Metabolites identified by spectral library matching in culture broth of endophytic Streptomyces sp. CBMAI 2043

An endophytic Streptomyces strain, a soil-type actinobacterium that lives inside plant tissue, was grown in liquid culture, including GYM medium (glucose, yeast extract and malt extract), and the broth was analysed by LC-MS/MS. Some cultures were extracted with XAD resin, a polymer that adsorbs organic compounds from the broth. Compounds were named by matching fragment spectra against public reference libraries.

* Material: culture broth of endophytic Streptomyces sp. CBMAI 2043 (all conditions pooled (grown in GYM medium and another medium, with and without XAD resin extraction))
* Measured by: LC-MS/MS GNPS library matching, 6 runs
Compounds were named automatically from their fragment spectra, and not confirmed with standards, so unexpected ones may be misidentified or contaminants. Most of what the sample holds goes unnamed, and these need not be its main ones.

{"molecule": "Deferrioxamine E", "runs found in": "3/6"}
{"molecule": "Dehydroxynocardamine", "runs found in": "3/6"}
{"molecule": "Anthranilic acid", "runs found in": "2/6"}
{"molecule": "Cyclo(His-Pro)", "runs found in": "2/6"}
{"molecule": "cyclo(Tyr-Pro)", "runs found in": "2/6"}
{"molecule": "Deferoxamine", "runs found in": "2/6"}

Several hydroxamate siderophores were matched, including desferrioxamine B and E and dehydroxynocardamine, iron-scavenging compounds typical of Streptomyces. Cyclic dipeptides such as cyclo(Tyr-Pro) and cyclo(His-Pro) are common microbial products. All names are library matches, not confirmed with standards.